== APZ42_030620, Replication protein A subunit, Daphnia magna ==

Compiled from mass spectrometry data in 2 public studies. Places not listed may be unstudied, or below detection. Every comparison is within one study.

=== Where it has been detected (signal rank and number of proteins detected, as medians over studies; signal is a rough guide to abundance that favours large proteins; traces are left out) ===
whole organism | #1500 of 2300 (1 study)
whole body | #2800 of 4400 (1 study)
gut | #3100 of 5000 (1 study)